# 6-phosphofructo-2-kinase/fructose-2,6-bisphosphatase 4 (PFKFB4) in Homo sapiens

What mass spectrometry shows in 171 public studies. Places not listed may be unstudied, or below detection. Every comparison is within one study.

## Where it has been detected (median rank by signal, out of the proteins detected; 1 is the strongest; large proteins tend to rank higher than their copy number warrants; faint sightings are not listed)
placenta barrier model: no. 1400 of 7000 (1 study)
JJN-3 cells: no. 1600 of 8400 (1 study)
THP-1 macrophages (Homo sapiens with Vaccinia virus): no. 2000 of 7200 (1 study)
blood neutrophils: no. 1500 of 4000 (7 studies, 1100 to 2400)
granulosa cells: no. 1800 of 5700 (1 study)
sperm: no. 2100 of 6800 (2 studies, 1100 to 3000)
brain: no. 1700 of 4300 (2 studies, 880 to 2500)
metastatic pancreatic ductal adenocarcinoma tumor: no. 2200 of 7000 (1 study)
NCI-H929 cells: no. 2400 of 8500 (1 study)
intestinal organoid monolayers (Homo sapiens with microbial community): no. 2100 of 6300 (1 study)
jejunal enterocytes: no. 2300 of 6200 (1 study)
OPM-2 cells: no. 2600 of 8100 (1 study)
HepAD38 cells: no. 2000 of 4400 (1 study)
Caco-2 cells: no. 1900 of 3900 (2 studies, 1500 to 2300)
iPSC-derived dopaminergic neurons: no. 2900 of 8800 (1 study)
iPSC-derived midbrain progenitor cells: no. 2500 of 6700 (1 study)
thyroid: no. 1500 of 2200 (1 study)
transplanted colon organoids: no. 2200 of 4700 (1 study)
colon organoids: no. 2800 of 7500 (1 study)
jejunal enteroids: no. 2700 of 6700 (1 study)
medulla oblongata: no. 1800 of 2900 (1 study)
iPSC-derived macrophages: no. 3300 of 9100 (1 study)
PC-3 cells: no. 3000 of 7200 (4 studies, 1900 to 3700)
LP-1 cells: no. 3200 of 8100 (1 study)
iPSC-derived neurons: no. 3300 of 8200 (2 studies, 3000 to 3500)
trophectoderm-like cells: no. 3400 of 8600 (1 study)
trophoblast stem cells: no. 2700 of 5200 (2 studies, 2500 to 2800)
HepG2 cells: no. 3300 of 7700 (9 studies, middle half 2600 to 4000)
THP-1 cells: no. 3000 of 6100 (3 studies, 560 to 3800)
neutrophils: no. 2200 of 3200 (3 studies, 1800 to 2300)
GAMG cells: no. 3300 of 7400 (1 study)
NCI-H660 cells: no. 3800 of 9500 (1 study)
Ramos cells: no. 3300 of 6800 (1 study)
SK-MEL-28 cells: no. 4100 of 11000 (1 study)
intestinal epithelial cell monolayers: no. 3000 of 5500 (1 study)
jejunal mucosa: no. 3200 of 6400 (1 study)
HEL92.1.7 cells: no. 3100 of 5800 (1 study)
parietal cortex: no. 2500 of 3700 (1 study)
THP-1 macrophages: no. 3100 of 5500 (6 studies, 1900 to 3800)
MV4-11 cells: no. 3400 of 6700 (3 studies, 3300 to 3600)
pancreatic islets: no. 3500 of 6900 (1 study)
occipital cortex: no. 2600 of 3800 (1 study)
MOLM-13 cells: no. 3700 of 7600 (2 studies, 3300 to 4000)
monocyte-derived macrophages: no. 3400 of 6300 (2 studies, 2400 to 4500)
prostate cancer organoids: no. 3600 of 7100 (1 study)
K562 cells: no. 3700 of 7200 (14 studies, middle half 2700 to 4000)
melanoma cells: no. 3800 of 7400 (1 study)
cerebral organoids: no. 3800 of 7500 (3 studies, 3700 to 4000)
iPSC-derived cardiac cells: no. 3700 of 6800 (1 study)
LM2 cells: no. 3700 of 7100 (1 study)
intermediate monocytes: no. 2900 of 4100 (1 study)
Huh7 cells (Homo sapiens with MERS coronavirus): no. 3700 of 6900 (1 study)
HT-29 cells: no. 4400 of 9400 (2 studies, 3500 to 5300)
T47D cells: no. 3800 of 6900 (1 study)
U2OS cells: no. 4400 of 9300 (2 studies, 4300 to 4500)
MFM223 and MDA-MB-231 cells: no. 3800 of 6900 (1 study)
prostate cancer cells: no. 4500 of 9600 (1 study)
enteroids: no. 3600 of 6300 (1 study)
HEK293 cells: no. 4300 of 8700 (3 studies, 2800 to 4800)
iPSC-derived cardiomyocytes: no. 4900 of 11000 (1 study)
K029A cells: no. 3700 of 6300 (1 study)
HCT116 cells: no. 4000 of 7200 (6 studies, 2100 to 5900)
patient-derived tumoroids: no. 3900 of 6600 (1 study)
colorectal cancer organoids: no. 3800 of 6300 (2 studies, 3600 to 4000)
Huh7 cells (Homo sapiens with SARS coronavirus): no. 3800 of 6500 (1 study)
GP2d cells: no. 3900 of 6700 (1 study)
choroid plexus organoids: no. 3900 of 6300 (1 study)
MDA-MB-231 cells: no. 4400 of 8200 (4 studies, 3300 to 4900)
H460 cells: no. 4000 of 6500 (1 study)
retinal pigment epithelium: no. 4200 of 7100 (1 study)
LM3 cells: no. 3600 of 5300 (1 study)
SUM159PT cells: no. 3700 of 5500 (1 study)
BT-549 cells: no. 4300 of 7200 (2 studies, 3900 to 4700)
OV81.2 cells: no. 4300 of 7200 (1 study)
hESC-derived organoids: no. 4300 of 7200 (1 study)
MDA-MB-468 cells: no. 5300 of 11000 (1 study)
HFFF2 cells (Homo sapiens with Human betaherpesvirus 5): no. 4300 of 6800 (1 study)
exocrine pancreas: no. 4300 of 6700 (1 study)
A375 cells: no. 4700 of 8000 (5 studies, 4000 to 5800)
induced pluripotent stem cells: no. 4900 of 8700 (2 studies, 3600 to 6200)
cancer cell lines: no. 4500 of 7300 (1 study)
LNCaP AI cells: no. 4400 of 6700 (1 study)
MOLT-4 cells: no. 4200 of 6100 (1 study)
LS180 cells: no. 5700 of 11000 (1 study)
MCF10A cells: no. 5100 of 8400 (2 studies, 4800 to 5300)
RCC4 cells: no. 4400 of 6300 (1 study)
Huh7 cells: no. 5200 of 8900 (2 studies, 3500 to 7000)
KM12C cells: no. 4600 of 6800 (1 study)
NALM-6 cells: no. 5000 of 8100 (1 study)
mammary xenograft tumor (Homo sapiens with Mus musculus): no. 5100 of 8100 (1 study)
DLD-1 cells: no. 5400 of 9300 (2 studies, 4900 to 5900)
LNCaP cells: no. 5000 of 7700 (2 studies, 4600 to 5400)
MelJuSo cells: no. 4600 of 6700 (1 study)
PSN1 cells: no. 5400 of 8900 (1 study)
ARPE-19 cells: no. 5200 of 8300 (1 study)
U-87 MG cells: no. 5000 of 7400 (3 studies, 1400 to 5200)
HT-1080 cells: no. 5400 of 8500 (2 studies, 5300 to 5400)
OCI-Ly1 cells: no. 5300 of 7900 (1 study)
urothelial cells (Homo sapiens with BK polyomavirus): no. 5200 of 7500 (1 study)
1321N1 cells: no. 6400 of 11000 (1 study)
D283 Med cells: no. 6300 of 9600 (1 study)
SH-SY5Y cells: no. 6300 of 9500 (2 studies, 6100 to 6400)
kidney tubular epithelial cells: no. 6200 of 9200 (1 study)
Merkel cell carcinoma xenograft tumor (Homo sapiens with Mus musculus): no. 7300 of 11000 (1 study)

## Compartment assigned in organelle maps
cytosol: NCI-H2009 cells, HEK293 cells, SGBS preadipocytes
cytosol, including cytoskeleton: HCC827 cells

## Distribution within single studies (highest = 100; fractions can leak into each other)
skin cancer cell lines 100, biliary tract cancer cell lines 84, pleura cancer cell lines 81, haematopoietic and lymphoid cancer cell lines 66, down to autonomic ganglia cancer cell lines 30
HCC1419 cells 100, BT-20 cells 32, MCF7 cells 31, HCC1143 cells 30, down to CAL-51 cells 23
K562 cells 100, MOLM-16 cells 31, NOMO-1 cells 23

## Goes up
22Rv1 prostate cancer cells vs benign RWPE-1 cells, both in MEM — human 22Rv1 prostate cancer cells vs human RWPE-1 benign prostate epithelial cells — quantified only in 22Rv1 (n=3)
riboflavin-deficient vs 1 µM riboflavin medium, 144 h — human A375 melanoma cells — 1.6-fold (n=5)
IFN-beta deltaS13 10x vs mock — human A549 lung epithelial cells carrying an ISG15-promoter Renilla reporter (AIR cells) — quantified only in dS13 IFNb 10x (n=3)
EBV infection (4 days) vs uninfected — primary B cells isolated from human peripheral blood and cultured — 3.3-fold (n=3)
EBV infection (7 days) vs uninfected — primary B cells isolated from human peripheral blood and cultured — 4.6-fold (n=3)
EBV infection (14 days) vs uninfected — primary B cells isolated from human peripheral blood and cultured — 5.2-fold (n=3)
EBV infection (28 days) vs uninfected — primary B cells isolated from human peripheral blood and cultured — 4.2-fold (n=3)
3 µM Compound X (18 h) vs DMSO vehicle — primary human intrahepatic cholangiocytes grown in culture — 2-fold (n=3)
differentiated cells vs stem cells — differentiated epithelial cells of human colon organoids grown in vitro vs stem cells of human colon organoids grown in vitro — 1.7-fold (n=3)
cortical organoids (BrainPhys medium) vs undifferentiated iPSCs — 10-week cortical organoids differentiated from human induced pluripotent stem cells vs human induced pluripotent stem cells (UCLiOO017-A-1 line) — 2.2-fold (n=3)
embryoid body differentiation vs undifferentiated stem cells — embryoid bodies differentiated from human HS980 embryonic stem cells vs human HS980 embryonic stem cells — 1.4-fold (n=3)
5 µM FRB44 vs untreated — patient-derived GNS166 glioma stem cells cultured as adherent neural stem cell cultures — 1.6-fold (n=4)
5 µM FRB56 vs untreated — patient-derived GNS166 glioma stem cells cultured as adherent neural stem cell cultures — 1.8-fold (n=4)
TGFB1 (10 ng/mL, 48 h) vs untreated — human HCCLM3 hepatocellular carcinoma cells — quantified only in TGFB1 (n=3)
auxin-induced UPF1 depletion (12 h) vs DMSO — human HCT116 cells with auxin-inducible degron-tagged UPF1 — 1.7-fold (n=3)
auxin-induced UPF1 depletion (15 h) vs DMSO — human HCT116 cells with auxin-inducible degron-tagged UPF1 — 2.1-fold (n=5)
auxin-induced UPF1 depletion (18 h) vs DMSO — human HCT116 cells with auxin-inducible degron-tagged UPF1 — 1.8-fold (n=5)
auxin-induced UPF1 depletion (24 h) vs DMSO — human HCT116 cells with auxin-inducible degron-tagged UPF1 — 2.7-fold (n=4)
14 days on 2D polystyrene vs day 0 — CD34-positive hematopoietic stem cells from mobilized peripheral blood of healthy donors, expanded in vitro — 2.6-fold (n=4)
14 days on 3D PDMS scaffolds vs day 0 — CD34-positive hematopoietic stem cells from mobilized peripheral blood of healthy donors, expanded in vitro — 2.4-fold (n=4)
DFX (iron chelator) treatment vs untreated — human HepG2 cells — 1.6-fold (n=3)
RSL3 vs vehicle (DMSO) — human HT-1080 fibrosarcoma cells — 1.6-fold (n=3)
PHD2 and GSTP1 double knockout vs control — human HT29 colorectal cancer cells — 1.7-fold (n=3)
serum starvation (0.01% FBS, 1 day) vs complete medium — proliferative early-passage human IMR90 lung fibroblasts — 1.9-fold (n=3)
replicative senescent vs proliferative cells — human IMR90 lung fibroblasts — 1.7-fold (n=4)
replicative senescence vs proliferative cells — human IMR90 lung fibroblasts — 2-fold (n=4)
day 2 vs day 0 of neuronal differentiation — H9 human embryonic stem cells differentiating into induced neurons by NGN2 induction — 1.6-fold (n=2)
day 7 of neuronal induction vs undifferentiated iPSCs — human iPSC-derived cells carrying doxycycline-inducible NGN2, cultured feeder-free — 1.9-fold (n=3)
day 14 of neuronal induction vs undifferentiated iPSCs — human iPSC-derived cells carrying doxycycline-inducible NGN2, cultured feeder-free — 2.4-fold (n=3)
iPSC 201B7 vs parental dermal fibroblasts — human induced pluripotent stem cells 201B7 vs human dermal fibroblasts HDF1388 in culture — quantified only in iPSC (n=3)
day 17 of differentiation vs day 0 — human induced pluripotent stem cells differentiated into keratinocytes in culture — 3.1-fold (n=5)
LPS (24 h) vs unstimulated — human iPSC-derived macrophages (KOLF2 line) differentiated in culture — 2.4-fold (n=3)
day 3 of neuronal differentiation vs undifferentiated iPSCs — human KOLF2.1J iPSCs differentiated into neurons in culture — 4.4-fold (n=5)
day 21 of neuronal differentiation vs undifferentiated iPSCs — human KOLF2.1J iPSCs differentiated into neurons in culture — 2.1-fold (n=5)
day 28 of neuronal differentiation vs undifferentiated iPSCs — human KOLF2.1J iPSCs differentiated into neurons in culture — 1.6-fold (n=5)
HSV-1 (MOI 1, 5 days) vs mock infection — human iPSC-derived (KOLF2.1J) neurons differentiated for 21 days — 1.6-fold (n=3)
day 4 of differentiation vs day 0 iPSCs — human Ff-I01 iPSCs differentiated into hepatocyte-like cells in 2D culture — 2.1-fold (n=2)
day 13 of differentiation vs day 0 iPSCs — human Ff-I01 iPSCs differentiated into hepatocyte-like cells in 2D culture — 1.4-fold (n=3)
day 21 of differentiation vs day 0 iPSCs — human Ff-I01 iPSCs differentiated into hepatocyte-like cells in 2D culture — 1.6-fold (n=3)
apical-out suspension culture vs Matrigel culture, both in differentiation medium for 6 days — human jejunal enteroids derived from adult stem cells — 2.1-fold (n=4)
LNCaP prostate cancer cells vs benign RWPE-1 cells, both in MEM — human LNCaP prostate cancer cells vs human RWPE-1 benign prostate epithelial cells — quantified only in LNCaP (n=3)
10 nM R1881 vs ethanol vehicle — human LNCaP cells grown in charcoal-stripped serum medium — 1.7-fold (n=3)
long-term estrogen-deprived (LTED) cells in their own estrogen-free medium vs parental cells in normal medium — human MCF7 breast cancer cells — 1.9-fold (n=3)
palbociclib (7 days) vs DMSO, in serum-containing medium — human MDA-MB-231 breast cancer cells — 2.1-fold (n=2)
palbociclib (7 days) vs DMSO, serum-free medium for the last 24 h — human MDA-MB-231 breast cancer cells — 1.4-fold (n=3)
5 uM brequinar (24 h) vs DMSO — human PaTu-8988T pancreatic cancer cells — 1.7-fold (n=3)
PC3 prostate cancer cells vs benign RWPE-1 cells, both in MEM — human PC3 prostate cancer cells vs human RWPE-1 benign prostate epithelial cells — quantified only in PC3 (n=3)
CTCF degradation by IAA (48 h) vs untreated — human SEM B-cell acute lymphoblastic leukemia cells carrying an auxin-inducible degron on CTCF — 1.4-fold (n=3)
hypoxia vs normoxia, both at pH 7.4 — human SW1222 colorectal cancer cells — 5.5-fold (n=3)
hypoxia vs normoxia, both at pH 6.4 — human SW1222 colorectal cancer cells — 3-fold (n=3)
Sertoli cell only syndrome vs obstructive azoospermia with normal spermatogenesis — formalin-fixed paraffin-embedded testis biopsies from men with azoospermia — 1.7-fold (n=9)
PMA-differentiated M0 macrophages vs undifferentiated THP-1 monocytes — PMA-differentiated human THP-1 macrophages vs human THP-1 cells — 3-fold (n=3)
2% DMSO vs N2B27 medium without DMSO — human naive pluripotent stem cells differentiated in 2D culture toward trophectoderm — 2.8-fold
10 µM ALGERNON (72 h) vs untreated — human U251 glioblastoma cells — 1.6-fold (n=3)
1 nM R1881 for 28 h vs DMSO — human VCaP prostate cancer cells after 2 days in hormone-deprived medium — 1.8-fold (n=3)

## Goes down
IMT1 (48 h) vs untreated — cultured human cancer cells — 1.8-fold (n=5)
IMT1 (96 h) vs untreated — cultured human cancer cells — 2.2-fold (n=5)
interferon gamma (600 ng/ml, 48 h) vs DMSO vehicle control — colorectal cancer patient-derived organoid cells expanded in culture — 2.1-fold (n=3)
NCGC-6782 (1 µM, 24 h) vs DMSO — human HT-1080 cells — 4.8-fold (n=4)
A-83-01 vs no inhibitor, both with TGFb — human LX2 hepatic stellate cells — quantified only in TGFb (n=3)
day 3 vs day 0 of neuronal induction, 2D culture — human ReNcell neural stem cells differentiated into neurons — 1.4-fold (n=2)
day 8 vs day 0 of neuronal induction, 2D culture — human ReNcell neural stem cells differentiated into neurons — 1.8-fold (n=2)
day 18 vs day 0 of neuronal induction, 2D culture — human ReNcell neural stem cells differentiated into neurons — 2-fold (n=2)
acidic pH 6.4 vs pH 7.4, both in hypoxia — human SW1222 colorectal cancer cells — 1.6-fold (n=3)
10 µM L41 (72 h) vs untreated — human U251 glioblastoma cells — 1.8-fold (n=3)
TBXT-inhibiting DARPin D4 vs control DARPin E3_5, both with non-targeting sgRNA — human UM-Chor1 chordoma cells expressing Cas9 — 2-fold (n=3)
TBXT-inhibiting DARPin D4 vs control DARPin E3_5, both with IGFBP3 knockout — human UM-Chor1 chordoma cells expressing Cas9 — 1.7-fold (n=3)

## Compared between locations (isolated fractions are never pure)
nucleus vs cytosol, resting cells — Homo sapiens CD4+ T cells — 4-fold lower (n=3)
membrane/organelle fraction vs cytosol, resting cells — Homo sapiens CD4+ T cells — 1.9-fold lower (n=3)